Title: Glyoxylate carboligase (PA14_37340) in Pseudomonas aeruginosa

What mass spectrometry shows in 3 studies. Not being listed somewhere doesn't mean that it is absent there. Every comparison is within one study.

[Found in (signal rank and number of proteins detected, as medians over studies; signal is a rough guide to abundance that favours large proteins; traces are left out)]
- cultured cells [no. 1600 of 2800 (3 studies, 1500 to 1800)]

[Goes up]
- Pseudomonas aeruginosa PA14 cells grown in metal-replete chemically defined medium; 10 µM calprotectin vs untreated: 2.2x (n=5)

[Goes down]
- Pseudomonas aeruginosa UCBPP-PA14 cells in MOPS minimal medium; nutrient-replete growth vs 48 h nitrogen starvation: 26x (n=4)